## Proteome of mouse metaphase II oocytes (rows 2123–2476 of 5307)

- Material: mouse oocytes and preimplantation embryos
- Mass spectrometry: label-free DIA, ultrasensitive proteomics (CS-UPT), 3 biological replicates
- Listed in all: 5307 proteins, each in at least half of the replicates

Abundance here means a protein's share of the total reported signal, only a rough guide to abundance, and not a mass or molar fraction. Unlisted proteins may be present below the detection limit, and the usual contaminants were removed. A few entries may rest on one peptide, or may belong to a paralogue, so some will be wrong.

2123. Egl nine homolog 1 (Egln1); 58 ppm
2124. DNA ligase 1 (Lig1); 58 ppm
2125. Acylphosphatase-1 (Acyp1); 58 ppm
2126. Copine-3 (Cpne3); 58 ppm
2127. Large ribosomal subunit protein bL12m (Mrpl12); 58 ppm
2128. RING finger and CHY zinc finger domain-containing protein 1 (Rchy1); 58 ppm
2129. TP53-binding protein 1 (Tp53bp1); 58 ppm
2130. Endoplasmic reticulum-Golgi intermediate compartment protein 3 (Ergic3); 58 ppm
2131. Kinesin light chain 2 (Klc2); 58 ppm
2132. Probable proton-coupled zinc antiporter SLC30A3 (Slc30a3); 58 ppm
2133. Macoilin (Maco1); 58 ppm
2134. Dehydrogenase/reductase SDR family member 13 (Dhrs13); 57 ppm
2135. Ubiquitin-conjugating enzyme E2 E1 (Ube2e1); 57 ppm
2136. [Pyruvate dehydrogenase [acetyl-transferring]]-phosphatase 1, mitochondrial (Pdp1); 57 ppm
2137. Autophagy-related protein 2 homolog A (Atg2a); 57 ppm
2138. Calcium-binding protein 39 (Cab39); 57 ppm
2139. Double-stranded RNA-binding protein Staufen homolog 1 (Stau1); 57 ppm
2140. Vesicle-associated membrane protein 4 (Vamp4); 57 ppm
2141. Methyltransferase-like 26 (Mettl26); 57 ppm
2142. Cullin-5 (Cul5); 57 ppm
2143. NADH dehydrogenase [ubiquinone] flavoprotein 2, mitochondrial (Ndufv2); 57 ppm
2144. Acyl-CoA-binding domain-containing protein 5 (Acbd5); 57 ppm
2145. Optic atrophy 3 protein homolog (Opa3); 57 ppm
2146. Ubiquitin carboxyl-terminal hydrolase 47 (Usp47); 57 ppm
2147. Mitochondrial peptide methionine sulfoxide reductase (Msra); 57 ppm
2148. TNF receptor-associated factor 4 (Traf4); 57 ppm
2149. Alpha-taxilin (Txlna); 57 ppm
2150. Tyrosine-protein phosphatase non-receptor type 23 (Ptpn23); 57 ppm
2151. Proteasome assembly chaperone 2 (Psmg2); 57 ppm
2152. Wings apart-like protein homolog (Wapl); 57 ppm
2153. Integrin alpha-V (Itgav); 57 ppm
2154. Pachytene checkpoint protein 2 homolog (Trip13); 57 ppm
2155. Saccharopine dehydrogenase-like oxidoreductase (Sccpdh); 57 ppm
2156. Cytochrome c oxidase subunit 1 (Mtco1); 57 ppm
2157. Transcription and mRNA export factor ENY2 (Eny2); 57 ppm
2158. AN1-type zinc finger protein 6 (Zfand6); 57 ppm
2159. Kinesin-like protein KIF20B (Kif20b); 57 ppm
2160. Signal peptidase complex catalytic subunit SEC11A (Sec11a); 57 ppm
2161. Syndecan-1 (Sdc1); 57 ppm
2162. KH homology domain-containing protein 4 (Khdc4); 57 ppm
2163. Ubiquitin carboxyl-terminal hydrolase 48 (Usp48); 57 ppm
2164. Replication factor C subunit 3 (Rfc3); 57 ppm
2165. BTB/POZ domain-containing protein KCTD5 (Kctd5); 56 ppm
2166. Syntenin-2 (Sdcbp2); 56 ppm
2167. Electron transfer flavoprotein-ubiquinone oxidoreductase, mitochondrial (Etfdh); 56 ppm
2168. 3-ketoacyl-CoA thiolase, mitochondrial (Acaa2); 56 ppm
2169. DNA topoisomerase 2-alpha (Top2a); 56 ppm
2170. Regulator of chromosome condensation (Rcc1); 56 ppm
2171. Heat shock 70 kDa protein 1B (Hspa1b/Hspa1a); 56 ppm
2172. Long-chain fatty acid transport protein 1 (Slc27a1); 56 ppm
2173. Transformer-2 protein homolog beta (Tra2b); 56 ppm
2174. WD and tetratricopeptide repeats protein 1 (Wdtc1); 56 ppm
2175. Ubiquitin-conjugating enzyme E2 E3 (Ube2e3/Ube2e2); 56 ppm
2176. Chromosome-associated kinesin KIF4 (Kif4); 56 ppm
2177. rRNA 2'-O-methyltransferase fibrillarin (Fbl); 56 ppm
2178. RISC-loading complex subunit TARBP2 (Tarbp2); 56 ppm
2179. M-phase phosphoprotein 8 (Mphosph8); 56 ppm
2180. Protein SCO1 homolog, mitochondrial (Sco1); 56 ppm
2181. Vacuolar protein sorting-associated protein 51 homolog (Vps51); 56 ppm
2182. Beta-1,3-galactosyl-O-glycosyl-glycoprotein beta-1,6-N-acetylglucosaminyltransferase (Gcnt1); 56 ppm
2183. Regulator of microtubule dynamics protein 1 (Rmdn1); 56 ppm
2184. Short-chain specific acyl-CoA dehydrogenase, mitochondrial (Acads); 56 ppm
2185. Histone deacetylase complex subunit SAP30 (Sap30); 56 ppm
2186. Testis-expressed protein 264 homolog (Tex264); 56 ppm
2187. Ketosamine-3-kinase (Fn3krp); 56 ppm
2188. COMM domain-containing protein 2 (Commd2); 55 ppm
2189. N-acetylglucosamine-6-phosphate deacetylase (Amdhd2); 55 ppm
2190. Transmembrane epididymal protein 1A (Teddm1a); 55 ppm
2191. Thyroid hormone receptor-associated protein 3 (Thrap3); 55 ppm
2192. Rho-associated protein kinase 2 (Rock2); 55 ppm
2193. Stromal cell-derived factor 2-like protein 1 (Sdf2l1); 55 ppm
2194. cAMP-dependent protein kinase type I-beta regulatory subunit (Prkar1b); 55 ppm
2195. Guanine nucleotide exchange factor MSS4 (Rabif); 55 ppm
2196. Mitochondrial-processing peptidase subunit alpha (Pmpca); 55 ppm
2197. Transcription factor p65 (Rela); 55 ppm
2198. Nuclear receptor-binding factor 2 (Nrbf2); 55 ppm
2199. Translocation protein SEC63 homolog (Sec63); 55 ppm
2200. Beta-1,4-galactosyltransferase 2 (B4galt2); 55 ppm
2201. mRNA cap guanine-N(7) methyltransferase (Rnmt); 55 ppm
2202. UDP-N-acetylhexosamine pyrophosphorylase (Uap1); 55 ppm
2203. Large ribosomal subunit protein P1 (Rplp1); 55 ppm
2204. Rap1 GTPase-GDP dissociation stimulator 1 (Rap1gds1); 55 ppm
2205. Proteasome subunit beta type-3 (Psmb3); 55 ppm
2206. AMP deaminase 2 (Ampd2); 55 ppm
2207. Embryonic polyadenylate-binding protein 2 (Pabpn1l); 55 ppm
2208. TBC1 domain family member 9B (Tbc1d9b); 55 ppm
2209. Rhomboid-related protein 4 (Rhbdd1); 55 ppm
2210. Inositol polyphosphate 5-phosphatase K (Inpp5k); 55 ppm
2211. Huntingtin (Htt); 55 ppm
2212. Gamma-soluble NSF attachment protein (Napg); 54 ppm
2213. Charged multivesicular body protein 5 (Chmp5); 54 ppm
2214. Small nuclear ribonucleoprotein Sm D1 (Snrpd1); 54 ppm
2215. Structural maintenance of chromosomes flexible hinge domain-containing protein 1 (Smchd1); 54 ppm
2216. U1 small nuclear ribonucleoprotein A (Snrpa); 54 ppm
2217. Vacuolar fusion protein CCZ1 homolog (Ccz1); 54 ppm
2218. MOB-like protein phocein (Mob4); 54 ppm
2219. Centrosomal P4.1-associated protein (Cpap); 54 ppm
2220. Selenide, water dikinase 1 (Sephs1); 54 ppm
2221. F-BAR domain only protein 2 (Fcho2); 54 ppm
2222. Hsp90 co-chaperone Cdc37-like 1 (Cdc37l1); 54 ppm
2223. Endoplasmic reticulum resident protein 44 (Erp44); 54 ppm
2224. Complement C4-B (C4b); 54 ppm
2225. Adaptin ear-binding coat-associated protein 2 (Necap2); 54 ppm
2226. Coagulation factor X (F10); 54 ppm
2227. Immediate early response 3-interacting protein 1 (Ier3ip1); 54 ppm
2228. Polyribonucleotide 5'-hydroxyl-kinase Clp1 (Clp1); 54 ppm
2229. N-terminal kinase-like protein (Scyl1); 54 ppm
2230. Phospholipid hydroperoxide glutathione peroxidase GPX4 (Gpx4); 54 ppm
2231. Zinc finger CCCH domain-containing protein 3 (Zc3h3); 54 ppm
2232. NADH dehydrogenase [ubiquinone] iron-sulfur protein 8, mitochondrial (Ndufs8); 54 ppm
2233. Aspartyl aminopeptidase (Dnpep); 54 ppm
2234. Copper chaperone for superoxide dismutase (Ccs); 54 ppm
2235. Nucleoporin p58/p45 (Nup58); 54 ppm
2236. Regulator of G-protein signaling 10 (Rgs10); 53 ppm
2237. SUN domain-containing ossification factor (Suco); 53 ppm
2238. Shootin-1 (Shtn1); 53 ppm
2239. 1-acyl-sn-glycerol-3-phosphate acyltransferase alpha (Agpat1); 53 ppm
2240. Phosphatidylinositol-3,5-bisphosphate 3-phosphatase MTMR2 (Mtmr2); 53 ppm
2241. WD repeat and HMG-box DNA-binding protein 1 (Wdhd1); 53 ppm
2242. RING finger protein 122 (Rnf122); 53 ppm
2243. Merlin (Nf2); 53 ppm
2244. Atlastin-3 (Atl3); 53 ppm
2245. Dolichyl-diphosphooligosaccharide--protein glycosyltransferase subunit TMEM258 (Tmem258); 53 ppm
2246. SWI/SNF complex subunit SMARCC1 (Smarcc1); 53 ppm
2247. Set1/Ash2 histone methyltransferase complex subunit ASH2 (Ash2l); 53 ppm
2248. TBC1 domain family member 10A (Tbc1d10a); 53 ppm
2249. E3 ubiquitin-protein ligase RNF14 (Rnf14); 53 ppm
2250. Prostaglandin reductase 2 (Ptgr2); 53 ppm
2251. Protein HEXIM2 (Hexim2); 53 ppm
2252. Inorganic pyrophosphatase 2, mitochondrial (Ppa2); 53 ppm
2253. Serine protease inhibitor A3K (Serpina3k); 53 ppm
2254. ATP-dependent (S)-NAD(P)H-hydrate dehydratase (Naxd); 53 ppm
2255. DENN domain-containing protein 11 (Dennd11); 53 ppm
2256. E3 ubiquitin-protein ligase SIAH2 (Siah2); 53 ppm
2257. Tetratricopeptide repeat protein 33 (Ttc33); 53 ppm
2258. Ras-related protein R-Ras2 (Rras2); 53 ppm
2259. Ubiquitin carboxyl-terminal hydrolase 30 (Usp30); 53 ppm
2260. SCY1-like protein 2 (Scyl2); 53 ppm
2261. 28 kDa heat- and acid-stable phosphoprotein (Pdap1); 53 ppm
2262. Coiled-coil domain-containing protein 90B, mitochondrial (Ccdc90b); 53 ppm
2263. Sphingosine kinase 2 (Sphk2); 53 ppm
2264. FMR1-interacting protein NUFIP2 (Nufip2); 53 ppm
2265. Retinol dehydrogenase 14 (Rdh14); 52 ppm
2266. E3 ubiquitin-protein ligase KCMF1 (Kcmf1); 52 ppm
2267. Trafficking protein particle complex subunit 11 (Trappc11); 52 ppm
2268. Ras-related protein Rab-32 (Rab32); 52 ppm
2269. Lymphocyte-specific helicase (Hells); 52 ppm
2270. Nucleolar and coiled-body phosphoprotein 1 (Nolc1); 52 ppm
2271. Heterogeneous nuclear ribonucleoprotein D-like (Hnrnpdl); 52 ppm
2272. Small ribosomal subunit protein uS5m (Mrps5); 52 ppm
2273. Serine/arginine-rich splicing factor 6 (Srsf6); 52 ppm
2274. Trifunctional purine biosynthetic protein adenosine-3 (Gart); 52 ppm
2275. Conserved oligomeric Golgi complex subunit 4 (Cog4); 52 ppm
2276. Mitochondrial inner membrane m-AAA protease component paraplegin (Spg7); 52 ppm
2277. Phosphoacetylglucosamine mutase (Pgm3); 52 ppm
2278. ELAV-like protein 1 (Elavl1); 52 ppm
2279. Lysocardiolipin acyltransferase 1 (Lclat1); 52 ppm
2280. NADH dehydrogenase [ubiquinone] iron-sulfur protein 4, mitochondrial (Ndufs4); 52 ppm
2281. Adenylosuccinate synthetase isozyme 1 (Adss1); 52 ppm
2282. Mediator of RNA polymerase II transcription subunit 18 (Med18); 52 ppm
2283. Mitochondrial antiviral-signaling protein (Mavs); 52 ppm
2284. Ubiquitin-like modifier-activating enzyme ATG7 (Atg7); 51 ppm
2285. Copper transport protein ATOX1 (Atox1); 51 ppm
2286. CTTNBP2 N-terminal-like protein (Cttnbp2nl); 51 ppm
2287. UPF0690 protein C1orf52 homolog (Q9CWU4); 51 ppm
2288. ERO1-like protein alpha (Ero1a); 51 ppm
2289. Centrosomal protein CEP57L1 (Cep57l1); 51 ppm
2290. Keratinocyte-associated transmembrane protein 2 (Kct2); 51 ppm
2291. Suppressor of tumorigenicity 7 protein (St7); 51 ppm
2292. 3-ketoacyl-CoA thiolase B, peroxisomal (Acaa1b); 51 ppm
2293. Medium-chain acyl-CoA ligase ACSF2, mitochondrial (Acsf2); 51 ppm
2294. Osteoclast-stimulating factor 1 (Ostf1); 51 ppm
2295. D-glucuronyl C5-epimerase (Glce); 51 ppm
2296. Peroxisomal biogenesis factor 3 (Pex3); 51 ppm
2297. Dolichyl-phosphate beta-glucosyltransferase (Alg5); 51 ppm
2298. Mitochondrial inner membrane protein OXA1L (Oxa1l); 51 ppm
2299. NFU1 iron-sulfur cluster scaffold homolog, mitochondrial (Nfu1); 51 ppm
2300. Solute carrier family 35 member F6 (Slc35f6); 51 ppm
2301. KICSTOR complex protein SZT2 (Szt2); 51 ppm
2302. ATPase family AAA domain-containing protein 3A (Atad3a); 51 ppm
2303. Protein phosphatase 1 regulatory subunit 21 (Ppp1r21); 51 ppm
2304. Conserved oligomeric Golgi complex subunit 7 (Cog7); 51 ppm
2305. RNA-binding protein FUS (Fus); 51 ppm
2306. Phosphatidylinositol 5-phosphate 4-kinase type-2 alpha (Pip4k2a); 51 ppm
2307. Fatty acyl-CoA reductase 1 (Far1); 51 ppm
2308. LRP chaperone MESD (Mesd); 51 ppm
2309. Glucose-induced degradation protein 4 homolog (Gid4); 51 ppm
2310. Persulfide dioxygenase ETHE1, mitochondrial (Ethe1); 51 ppm
2311. 5-formyltetrahydrofolate cyclo-ligase (Mthfs); 51 ppm
2312. COP9 signalosome complex subunit 7b (Cops7b); 51 ppm
2313. N-terminal Xaa-Pro-Lys N-methyltransferase 1 (Ntmt1); 51 ppm
2314. Protein angel homolog 2 (Angel2); 51 ppm
2315. Unconventional myosin-Ib (Myo1b); 50 ppm
2316. Disco-interacting protein 2 homolog B (Dip2b); 50 ppm
2317. DNA polymerase delta catalytic subunit (Pold1); 50 ppm
2318. 5'-3' exonuclease PLD3 (Pld3); 50 ppm
2319. Ubiquitin carboxyl-terminal hydrolase 4 (Usp4); 50 ppm
2320. RNA-binding protein 26 (Rbm26); 50 ppm
2321. Translation initiation factor eIF2B subunit beta (Eif2b2); 50 ppm
2322. Prosaposin (Psap); 50 ppm
2323. Phosphatidylinositol-binding clathrin assembly protein (Picalm); 50 ppm
2324. NADH dehydrogenase [ubiquinone] 1 alpha subcomplex subunit 6 (Ndufa6); 50 ppm
2325. Nuclear factor related to kappa-B-binding protein (Nfrkb); 50 ppm
2326. WASH complex subunit 2 (Washc2); 50 ppm
2327. Arginine and glutamate-rich protein 1 (Arglu1); 50 ppm
2328. Arginine-hydroxylase NDUFAF5, mitochondrial (Ndufaf5); 50 ppm
2329. Programmed cell death protein 10 (Pdcd10); 50 ppm
2330. Pre-mRNA-splicing factor CWC22 homolog (Cwc22); 50 ppm
2331. HAUS augmin-like complex subunit 8 (Haus8); 50 ppm
2332. Ras-related protein Rab-10 (Rab10); 50 ppm
2333. Glutathione S-transferase kappa 1 (Gstk1); 50 ppm
2334. Histone-lysine N-methyltransferase SMYD3 (Smyd3); 50 ppm
2335. Ribosome quality control complex subunit NEMF (Nemf); 50 ppm
2336. Extracellular matrix protein 1 (Ecm1); 50 ppm
2337. Transmembrane protein 230 (Tmem230); 50 ppm
2338. Calcineurin B homologous protein 1 (Chp1); 50 ppm
2339. Mortality factor 4-like protein 2 (Morf4l2); 50 ppm
2340. CLIP-associating protein 2 (Clasp2); 50 ppm
2341. Probable N-acetyltransferase 14 (Nat14); 50 ppm
2342. E3 ubiquitin-protein ligase TRIM11 (Trim11); 50 ppm
2343. HCLS1-associated protein X-1 (Hax1); 50 ppm
2344. Carbonic anhydrase 14 (Ca14); 50 ppm
2345. Trafficking protein particle complex subunit 2-like protein (Trappc2l); 50 ppm
2346. Condensin complex subunit 2 (Ncaph); 50 ppm
2347. Kinetochore protein NDC80 homolog (Ndc80); 50 ppm
2348. Cytochrome c oxidase subunit 3 (mt-Co3); 50 ppm
2349. Guanylate kinase (Guk1); 50 ppm
2350. Proteasome subunit beta type-8 (Psmb8); 50 ppm
2351. SUZ RNA-binding domain-containing (Szrd1); 50 ppm
2352. Protein arginine N-methyltransferase 7 (Prmt7); 50 ppm
2353. WD repeat-containing protein 43 (Wdr43); 49 ppm
2354. DNA topoisomerase 3-beta-1 (Top3b); 49 ppm
2355. X-ray repair cross-complementing protein 6 (Xrcc6); 49 ppm
2356. Ectopic P granules protein 5 homolog (Epg5); 49 ppm
2357. Selenoprotein W (Selenow); 49 ppm
2358. TFIIA-alpha and beta-like factor (Gtf2a1l); 49 ppm
2359. Sorbin and SH3 domain-containing protein 2 (Sorbs2); 49 ppm
2360. Mitochondrial pyruvate carrier 2 (Mpc2); 49 ppm
2361. Protein TCL1B5 (Tcl1b5); 49 ppm
2362. Stromal membrane-associated protein 2 (Smap2); 49 ppm
2363. Mitotic checkpoint serine/threonine-protein kinase BUB1 (Bub1); 49 ppm
2364. Polyadenylate-binding protein 2 (Pabpn1); 49 ppm
2365. Surfeit locus protein 1 (Surf1); 49 ppm
2366. Nuclear pore glycoprotein p62 (Nup62); 49 ppm
2367. Peptidyl-tRNA hydrolase 2, mitochondrial (Ptrh2); 49 ppm
2368. Ribonuclease inhibitor (Rnh1); 49 ppm
2369. Glycerol-3-phosphate acyltransferase 2, mitochondrial (Gpat2); 49 ppm
2370. Transmembrane protein 168 (Tmem168); 49 ppm
2371. Mitochondrial pyruvate carrier 1 (Mpc1); 49 ppm
2372. Lamin-B2 (Lmnb2); 49 ppm
2373. Histone deacetylase 1 (Hdac1); 49 ppm
2374. Mitochondrial dynamics protein MID51 (Mief1); 49 ppm
2375. Eukaryotic translation elongation factor 1 epsilon-1 (Eef1e1); 49 ppm
2376. Stathmin (Stmn1); 49 ppm
2377. GTP-binding protein Di-Ras2 (Diras2); 49 ppm
2378. VIP36-like protein (Lman2l); 49 ppm
2379. H/ACA ribonucleoprotein complex subunit DKC1 (Dkc1); 49 ppm
2380. GA-binding protein subunit beta-1 (Gabpb1); 49 ppm
2381. Histone deacetylase complex subunit SAP18 (Sap18); 49 ppm
2382. Small nuclear ribonucleoprotein-associated protein B (Snrpb/Snrpn); 49 ppm
2383. Armadillo repeat-containing protein 8 (Armc8); 49 ppm
2384. Probable leucine--tRNA ligase, mitochondrial (Lars2); 49 ppm
2385. Coiled-coil domain-containing protein 12 (Ccdc12); 49 ppm
2386. Elongation factor 1-alpha 2 (Eef1a2); 49 ppm
2387. Caprin-1 (Caprin1); 49 ppm
2388. Zinc finger CCCH domain-containing protein 14 (Zc3h14); 48 ppm
2389. Metaxin-2 (Mtx2); 48 ppm
2390. Polyhomeotic-like protein 2 (Phc2); 48 ppm
2391. Rho GTPase-activating protein 17 (Arhgap17); 48 ppm
2392. Scavenger receptor class B member 1 (Scarb1); 48 ppm
2393. L-fucose kinase (Fcsk); 48 ppm
2394. DNA polymerase epsilon subunit 3 (Pole3); 48 ppm
2395. Choline/ethanolamine kinase (Chkb); 48 ppm
2396. Ceramide synthase 2 (Cers2); 48 ppm
2397. BolA-like protein 1 (Bola1); 48 ppm
2398. Vacuolar protein sorting-associated protein 52 homolog (Vps52); 48 ppm
2399. Oligoribonuclease, mitochondrial (Rexo2); 48 ppm
2400. Transmembrane protein 169 (Tmem169); 48 ppm
2401. Signal peptidase complex subunit 1 (Spcs1); 48 ppm
2402. Outer dense fiber protein 2 (Odf2); 48 ppm
2403. Phosphatidylinositol 3,4,5-trisphosphate 5-phosphatase 2 (Inppl1); 48 ppm
2404. Integrator complex subunit 9 (Ints9); 48 ppm
2405. Protein arginine N-methyltransferase 9 (Prmt9); 48 ppm
2406. DNA replication complex GINS protein PSF3 (Gins3); 48 ppm
2407. PAT complex subunit CCDC47 (Ccdc47); 48 ppm
2408. Synaptonemal complex protein 2-like (Sycp2l); 48 ppm
2409. Small ribosomal subunit protein eS24 (Rps24); 48 ppm
2410. Break repair meiotic recombinase recruitment factor 1 (Brme1); 48 ppm
2411. Syntaxin-8 (Stx8); 48 ppm
2412. Inactive hydroxysteroid dehydrogenase-like protein 1 (Hsdl1); 48 ppm
2413. Acyl-coenzyme A thioesterase 13 (Acot13); 47 ppm
2414. Fatty acid synthase (Fasn); 47 ppm
2415. Mannosyl-oligosaccharide glucosidase (Mogs); 47 ppm
2416. Myeloid leukemia factor 2 (Mlf2); 47 ppm
2417. Oxysterol-binding protein-related protein 8 (Osbpl8); 47 ppm
2418. Phenylalanine--tRNA ligase, mitochondrial (Fars2); 47 ppm
2419. Zinc finger C2HC domain-containing protein 1A (Zc2hc1a); 47 ppm
2420. Ubiquitin carboxyl-terminal hydrolase 8 (Usp8); 47 ppm
2421. Syntaxin-2 (Stx2); 47 ppm
2422. Lysozyme C-1 (Lyz1); 47 ppm
2423. Malignant T-cell-amplified sequence 1 (Mcts1); 47 ppm
2424. GTP-binding protein 1 (Gtpbp1); 47 ppm
2425. ER membrane protein complex subunit 2 (Emc2); 47 ppm
2426. SH3 and PX domain-containing protein 2B (Sh3pxd2b); 47 ppm
2427. Polymerase delta-interacting protein 2 (Poldip2); 47 ppm
2428. DNA polymerase epsilon subunit 4 (Pole4); 47 ppm
2429. Serine/threonine-protein kinase DCLK1 (Dclk1); 47 ppm
2430. SAGA-associated factor 29 (Sgf29); 47 ppm
2431. Thymidine kinase 2, mitochondrial (Tk2); 47 ppm
2432. Tetratricopeptide repeat protein 17 (Ttc17); 47 ppm
2433. AN1-type zinc finger protein 5 (Zfand5); 47 ppm
2434. L-xylulose reductase (Dcxr); 47 ppm
2435. NADH dehydrogenase [ubiquinone] iron-sulfur protein 7, mitochondrial (Ndufs7); 47 ppm
2436. Splicing regulator ARVCF (Arvcf); 47 ppm
2437. Aldehyde dehydrogenase family 3 member A2 (Aldh3a2); 47 ppm
2438. Fidgetin-like protein 1 (Fignl1); 47 ppm
2439. Ubiquitin-like domain-containing CTD phosphatase 1 (Ublcp1); 47 ppm
2440. Ninein (Nin); 47 ppm
2441. Mitochondrial import receptor subunit TOM40 homolog (Tomm40); 46 ppm
2442. Ribonucleoprotein PTB-binding 1 (Raver1); 46 ppm
2443. Mitochondrial coenzyme A diphosphatase NUDT8 (Nudt8); 46 ppm
2444. U2 snRNP-associated SURP motif-containing protein (U2surp); 46 ppm
2445. Dynein light chain roadblock-type 1 (Dynlrb1); 46 ppm
2446. Coiled-coil domain-containing protein 186 (Ccdc186); 46 ppm
2447. Late secretory pathway protein AVL9 homolog (Avl9); 46 ppm
2448. Protein-L-isoaspartate(D-aspartate) O-methyltransferase (Pcmt1); 46 ppm
2449. Peptidyl-prolyl cis-trans isomerase-like 1 (Ppil1); 46 ppm
2450. Ectonucleoside triphosphate diphosphohydrolase 6 (Entpd6); 46 ppm
2451. Fragile X messenger ribonucleoprotein 1 (Fmr1); 46 ppm
2452. Sodium/potassium-transporting ATPase subunit alpha-4 (Atp1a4); 46 ppm
2453. Protein PALS2 (Pals2); 46 ppm
2454. Mediator of RNA polymerase II transcription subunit 20 (Med20); 46 ppm
2455. Kinesin-1 heavy chain (Kif5b); 46 ppm
2456. R-spondin-2 (Rspo2); 46 ppm
2457. Large ribosomal subunit protein uL16 (Rpl10); 46 ppm
2458. Sorting nexin-8 (Snx8); 46 ppm
2459. NEDD4 family-interacting protein 1 (Ndfip1); 46 ppm
2460. Oogenesin-3 (Oog3); 46 ppm
2461. Small nuclear ribonucleoprotein E (Snrpe); 46 ppm
2462. Calcium-binding protein 39-like (Cab39l); 46 ppm
2463. Phospholipase DDHD1 (Ddhd1); 46 ppm
2464. Polyphosphoinositide phosphatase (Fig4); 46 ppm
2465. tRNA (guanine(26)-N(2))-dimethyltransferase (Trmt1); 46 ppm
2466. Cytochrome c oxidase assembly protein COX16 homolog, mitochondrial (Cox16); 46 ppm
2467. Biorientation of chromosomes in cell division protein 1-like 1 (Bod1l); 46 ppm
2468. Xaa-Pro dipeptidase (Pepd); 46 ppm
2469. N(G),N(G)-dimethylarginine dimethylaminohydrolase 1 (Ddah1); 46 ppm
2470. Ectonucleotide pyrophosphatase/phosphodiesterase family member 5 (Enpp5); 46 ppm
2471. SR-related and CTD-associated factor 8 (Scaf8); 46 ppm
2472. Ethylmalonyl-CoA decarboxylase (Echdc1); 45 ppm
2473. Haloacid dehalogenase-like hydrolase domain-containing protein 2 (Hdhd2); 45 ppm
2474. Isochorismatase domain-containing protein 1 (Isoc1); 45 ppm
2475. Ras-related GTP-binding protein D (Rragd); 45 ppm, detected in 2 of 3
2476. SRSF protein kinase 2 (Srpk2); 45 ppm